## Drosophila melanogaster Protein disulfide-isomerase A6 homolog (CaBP1)

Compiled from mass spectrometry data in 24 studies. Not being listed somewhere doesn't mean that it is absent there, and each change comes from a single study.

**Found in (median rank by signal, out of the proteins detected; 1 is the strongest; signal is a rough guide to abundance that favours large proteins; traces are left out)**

- S2 cells  no. 18 of 1400 (1 study)
- S2 cells (Drosophila melanogaster with Cricket paralysis virus)  no. 16 of 750 (2 studies)
- prepupa  no. 260 of 6900 (1 study)
- S2R+ cells  no. 300 of 4200 (1 study)
- testis  no. 350 of 5700 (1 study)
- larva  no. 340 of 5100 (2 studies, 250 to 430)
- male accessory gland  no. 240 of 1500 (1 study)
- embryo  no. 250 of 1600 (1 study)
- whole body  no. 590 of 3100 (3 studies, 320 to 840)
- trachea  no. 300 of 700 (1 study)
- flight muscle  no. 680 of 2200 (1 study)
- head  no. 1100 of 4600 (4 studies, 300 to 2100)
- midgut  no. 790 of 1400 (3 studies, 400 to 980)
- female reproductive tract  no. 960 of 1700 (1 study)

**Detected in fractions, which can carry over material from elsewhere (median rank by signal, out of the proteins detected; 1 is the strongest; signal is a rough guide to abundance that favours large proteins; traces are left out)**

- L2-4 cells, soluble nuclear extract  no. 59 of 3800 (1 study)
- L2-4 cells, chromatin  no. 69 of 3400 (1 study)
- S2 cells, lipid droplets  no. 91 of 4100 (1 study)
- L2-4 cells, membranes  no. 120 of 3900 (1 study)
- L2-4 cells, final pellet  no. 240 of 3300 (1 study)
- L2-4 cells, cytoplasm  no. 240 of 3300 (1 study)
- brain, mitochondria  no. 580 of 2000 (1 study)

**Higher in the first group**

- P. entomophila infection (16 h) vs uninfected — dissected guts of adult female Drosophila melanogaster — 2.7-fold (n=5)

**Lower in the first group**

- POLγ exonuclease-deficient mtDNA mutator vs tamas wild-type control — fat body of third instar Drosophila melanogaster larvae — 1.7-fold (n=4)

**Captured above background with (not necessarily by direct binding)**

- Golgi Mgat2-TurboID vs cytosolic V5-TurboID labeling — NeutrAvidin pull-downs of biotinylated proteins from fat body of Drosophila melanogaster larvae 6 h after wing imaginal disc ablation — 73-fold (n=3)
- ER BirA*G3-ER vs cytosolic V5-TurboID labeling — NeutrAvidin pull-downs of biotinylated proteins from fat body of Drosophila melanogaster larvae 6 h after wing imaginal disc ablation — 27-fold (n=3)
- Golgi Mgat2-TurboID vs lacZ without TurboID — NeutrAvidin pull-downs of biotinylated proteins from fat body of Drosophila melanogaster larvae 6 h after wing imaginal disc ablation — 75-fold (n=3)
- Golgi Mgat2-TurboID vs cytosolic V5-TurboID labeling — NeutrAvidin pull-downs of biotinylated proteins from fat body of Drosophila melanogaster larvae 0 h after wing imaginal disc ablation — 180-fold (n=3); this study has 4 more such comparisons
- dSTING-MiniTurbo pull-down vs EGFP control — streptavidin pull-downs of biotinylated proteins from Drosophila S2 cells — 8.5-fold (n=6)